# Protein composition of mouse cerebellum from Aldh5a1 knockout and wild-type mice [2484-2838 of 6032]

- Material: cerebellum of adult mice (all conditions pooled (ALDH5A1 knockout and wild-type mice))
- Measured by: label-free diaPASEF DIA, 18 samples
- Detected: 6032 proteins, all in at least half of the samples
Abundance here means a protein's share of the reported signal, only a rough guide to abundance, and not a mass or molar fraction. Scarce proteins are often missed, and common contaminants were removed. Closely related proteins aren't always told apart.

Parn: 53 ppm; Lnpep: 53 ppm; Sorl1: 53 ppm; Kit: 53 ppm; Srpk2: 53 ppm; Prpsap2: 53 ppm; Pithd1: 53 ppm; Tp53bp1: 53 ppm; Fam169a: 53 ppm; Cpox: 53 ppm; Strbp: 53 ppm; Nfs1: 53 ppm; Fxn: 53 ppm; Ppp1r17: 53 ppm; Rgs7bp: 53 ppm; Ktn1: 53 ppm; Rbm12: 53 ppm; Sbf1: 53 ppm; Gng10: 53 ppm; Rpl37a: 53 ppm; Plcd1: 53 ppm; Yipf5: 53 ppm; Mprip: 53 ppm; Ndufaf1: 53 ppm; Plcxd3: 53 ppm, detected in 16 of 18.
Parp1: 53 ppm; Adss1: 53 ppm; Dnajc8: 53 ppm; H2-D1: 53 ppm; Kpna4: 53 ppm; Fnbp1l: 53 ppm; Mtmr2: 52 ppm; Swi5: 52 ppm, detected in 16 of 18; Pex19: 52 ppm; S100a6: 52 ppm; Kif1b: 52 ppm; Sec61a1: 52 ppm; Snph: 52 ppm; Igbp1: 52 ppm; Nptx1: 52 ppm; Ajm1: 52 ppm; Mtor: 52 ppm; Rap1gap: 52 ppm; Wnk1: 52 ppm; Mrpl18: 52 ppm, detected in 17 of 18; G6pc3: 52 ppm, detected in 14 of 18; Ptcd3: 52 ppm; Fry: 52 ppm; Cdv3: 52 ppm; Pck2: 52 ppm.
Nbdy: 52 ppm; Prph: 52 ppm; Csnk1e: 52 ppm; Rhot2: 52 ppm; Gtf3c4: 52 ppm; Chchd6: 52 ppm; Edc4: 52 ppm; Gas7: 52 ppm; Neto2: 52 ppm, detected in 15 of 18; Arhgap26: 52 ppm; Ogt: 52 ppm; Ppp1r1a: 52 ppm; Uggt1: 52 ppm; Btf3: 52 ppm; Ado: 52 ppm; Fntb: 52 ppm; Cacna2d3: 52 ppm; Sorbs1: 52 ppm; Dhx15: 52 ppm; Lztfl1: 52 ppm; Otud6b: 52 ppm; Pcif1: 52 ppm; Rps6ka3: 51 ppm; Map6d1: 51 ppm; Enpep: 51 ppm, detected in 17 of 18.
Abr: 51 ppm; Atp9a: 51 ppm; Tns3: 51 ppm; Cbr4: 51 ppm; Nxf1: 51 ppm; Washc5: 51 ppm; Cmtr1: 51 ppm; Eif3i: 51 ppm; Cdh15: 51 ppm; Yme1l1: 51 ppm; Slc12a9: 51 ppm; Prpf31: 51 ppm; Tbcel: 51 ppm; Myl9: 51 ppm, detected in 16 of 18; Fto: 51 ppm; Ugp2: 51 ppm; Natd1: 51 ppm, detected in 15 of 18; Epn1: 51 ppm; Hdac2: 51 ppm; Clptm1: 51 ppm; Rhog: 51 ppm; Hmgn5: 51 ppm; Lemd3: 51 ppm; Uck1: 51 ppm; Gbe1: 51 ppm.
Magt1: 51 ppm, detected in 15 of 18; Nsdhl: 51 ppm; Taco1: 51 ppm; Cnst: 51 ppm; Mark1: 51 ppm; Dner: 51 ppm; Gaa: 51 ppm; Ermn: 51 ppm; Smndc1: 51 ppm; Plppr2: 51 ppm; Rims4: 51 ppm; Nop58: 51 ppm; Nup93: 51 ppm; Nlgn3: 51 ppm; Aldh1l2: 51 ppm, detected in 17 of 18; Stk25: 51 ppm; Abhd17a: 51 ppm; Fkbp8: 51 ppm; Twf2: 51 ppm; Cpt2: 51 ppm; Tfrc: 50 ppm; Lrba: 50 ppm; Ptgds: 50 ppm, detected in 17 of 18; Cbll1: 50 ppm, detected in 14 of 18; Ppp2r5c: 50 ppm.
Sik3: 50 ppm; Ccny: 50 ppm; Snap23: 50 ppm; Acbd5: 50 ppm; Hdac11: 50 ppm; Luc7l: 50 ppm; Adam11: 50 ppm, detected in 17 of 18; Smc1a: 50 ppm; Spcs1: 50 ppm; Sptb: 50 ppm; Babam2: 50 ppm; Dhcr7: 50 ppm; Actn2: 50 ppm; Timm23: 50 ppm, detected in 15 of 18; Coq9: 50 ppm; Ddx42: 50 ppm; Stim1: 50 ppm; Agap1: 50 ppm; Nmt2: 50 ppm; Magee1: 50 ppm; Prkaa1: 50 ppm, detected in 17 of 18; Smarcd1: 50 ppm; Pakap: 50 ppm; Efr3b: 50 ppm; Tpm3-rs7: 50 ppm.
Prpf40a: 50 ppm; Kcnip4: 50 ppm; Cstf2: 49 ppm; Iqsec2: 49 ppm; Tamm41: 49 ppm, detected in 16 of 18; Sgpl1: 49 ppm; Kif13a: 49 ppm, detected in 9 of 18; Garem1: 49 ppm; Pccb: 49 ppm; Trpc4: 49 ppm, detected in 9 of 18; Ntrk2: 49 ppm; Lemd2: 49 ppm, detected in 16 of 18; Elp2: 49 ppm; Slc25a51: 49 ppm; Isy1: 49 ppm, detected in 16 of 18; Pgam2: 49 ppm; Galc: 49 ppm, detected in 17 of 18; Nqo1: 49 ppm; Setd7: 49 ppm; Bzw1: 49 ppm; Vcpip1: 49 ppm; Tanc2: 49 ppm; Akap7: 49 ppm; Rragd: 49 ppm; Mettl26: 49 ppm, detected in 17 of 18.
Cyria: 49 ppm; Snx2: 49 ppm; Tmt1a: 49 ppm, detected in 17 of 18; Lpcat4: 49 ppm; Mark2: 49 ppm; Atg4b: 49 ppm; Eif3m: 49 ppm, detected in 17 of 18; Emc7: 49 ppm; Eif2a: 49 ppm; Nedd4l: 49 ppm; Rabep1: 49 ppm; Kalrn: 49 ppm; Kpna1: 49 ppm; Pcbd1: 49 ppm; Grm2: 49 ppm; Ndufaf5: 49 ppm; Nup160: 49 ppm; Spred1: 49 ppm, detected in 17 of 18; Prkce: 49 ppm; Gpc1: 49 ppm; Pabpc4: 49 ppm; Gfus: 49 ppm; Arpc1b: 49 ppm; Ablim1: 49 ppm; Nab2: 49 ppm, detected in 17 of 18.
Arl8b: 49 ppm, detected in 17 of 18; Sec63: 49 ppm; Rprd1b: 49 ppm; Eml1: 48 ppm; Srp68: 48 ppm; Comt: 48 ppm; Ppp1r21: 48 ppm; Abhd12: 48 ppm; Nqo2: 48 ppm; Tcp11l1: 48 ppm, detected in 16 of 18; Kpna6: 48 ppm; Glg1: 48 ppm; Rab22a: 48 ppm; Uqcc1: 48 ppm; Sel1l: 48 ppm; Sf1: 48 ppm; Mical3: 48 ppm; Mrpl53: 48 ppm; Ap3s2: 48 ppm; Bcl2l1: 48 ppm, detected in 16 of 18; Mtarc2: 48 ppm; Iqgap1: 48 ppm; Gmpr2: 48 ppm; Sord: 48 ppm; Mcam: 48 ppm.
Tp53rkb: 48 ppm; Ubtd2: 48 ppm; Ube2z: 48 ppm; Plxdc1: 48 ppm; Itpk1: 48 ppm; Vwa8: 48 ppm; Faim2: 48 ppm, detected in 16 of 18; Sh2b1: 48 ppm; Elp3: 48 ppm; Prnp: 48 ppm; Kif1a: 48 ppm; Dagla: 48 ppm; Washc1: 48 ppm, detected in 15 of 18; Acsl4: 48 ppm, detected in 17 of 18; Wasl: 48 ppm; Ints9: 47 ppm, detected in 14 of 18; Vac14: 47 ppm; Sdf2: 47 ppm; Mtx3: 47 ppm, detected in 17 of 18; Eif2s2: 47 ppm; Ankrd46: 47 ppm; Amt: 47 ppm; Ptpn2: 47 ppm; Astn1: 47 ppm; Selenoh: 47 ppm, detected in 15 of 18.
Thoc1: 47 ppm; Mblac2: 47 ppm; Ppp1r12a: 47 ppm; Brd4: 47 ppm; Dmap1: 47 ppm; Smarca2: 47 ppm; Neo1: 47 ppm; Plcl2: 47 ppm; Kcnd3: 47 ppm; Nid1: 47 ppm; Hapln1: 47 ppm; Csnk1a1: 47 ppm; Pdk3: 47 ppm; Pts: 47 ppm; Poldip3: 47 ppm; Nudt19: 47 ppm, detected in 17 of 18; Trpm3: 47 ppm; Slc9a1: 47 ppm; Mboat7: 47 ppm; Nudcd3: 47 ppm; Iars1: 47 ppm; Creld1: 47 ppm; Ctsa: 47 ppm; Nectin1: 47 ppm; Ipo4: 47 ppm.
Fut8: 47 ppm; Csad: 47 ppm; Ctr9: 47 ppm; Srsf11: 47 ppm; Sec24a: 47 ppm; Brox: 47 ppm, detected in 17 of 18; Srrt: 47 ppm; Mvd: 46 ppm; Nudcd1: 46 ppm; Elp1: 46 ppm; Bpnt2: 46 ppm; Col1a1: 46 ppm; Abcb1a: 46 ppm; Ddx21: 46 ppm; Nhsl2: 46 ppm; Lysmd2: 46 ppm; Rab23: 46 ppm; Ap1s2: 46 ppm; Dnajc7: 46 ppm; Myl6b: 46 ppm, detected in 17 of 18; Lgi2: 46 ppm; Tial1: 46 ppm; Mrpl37: 46 ppm; Arxes1/Arxes2: 46 ppm, detected in 17 of 18; Son: 46 ppm.
Svip: 46 ppm; Mrpl17: 46 ppm; Ctcf: 46 ppm; Fn3krp: 46 ppm; Dnajc2: 46 ppm; Opcml: 46 ppm; Cep170: 46 ppm; Baz1b: 46 ppm; Pgbd5: 46 ppm; Abce1: 46 ppm; Tbc1d4: 46 ppm; Cstf3: 46 ppm; Srp54: 46 ppm; Clcn3: 46 ppm; Dlgap4: 46 ppm; Lrrc4b: 46 ppm; Tfam: 46 ppm, detected in 17 of 18; Mcrip1: 46 ppm; Aimp2: 46 ppm; Pmm2: 46 ppm; Hcn4: 46 ppm; Ryr2: 46 ppm; Rcn1: 46 ppm; Trmt112: 46 ppm; Exosc9: 46 ppm.
Clstn3: 46 ppm; Huwe1: 46 ppm; Rnmt: 46 ppm; Rheb: 46 ppm; Unc119: 46 ppm, detected in 16 of 18; QNG1: 46 ppm; Csnk1g2: 46 ppm, detected in 16 of 18; Erc2: 46 ppm; Wdr20: 46 ppm; Tspan9: 45 ppm, detected in 16 of 18; Pcdh9: 45 ppm; Rasgrf1: 45 ppm, detected in 17 of 18; Prcp: 45 ppm, detected in 16 of 18; Thoc2: 45 ppm; Rab33a: 45 ppm, detected in 16 of 18; Smim8: 45 ppm; Pex5l: 45 ppm, detected in 17 of 18; Tsc22d4: 45 ppm, detected in 16 of 18; Pgpep1: 45 ppm, detected in 14 of 18; Exoc7: 45 ppm; Dgki: 45 ppm; Custos: 45 ppm; Czib: 45 ppm, detected in 17 of 18; Ube2e2: 45 ppm, detected in 17 of 18; Plekho2: 45 ppm.
Sec23b: 45 ppm; Lamtor1: 45 ppm; Rtn4ip1: 45 ppm, detected in 17 of 18; Cspg4: 45 ppm; Uqcc2: 45 ppm, detected in 17 of 18.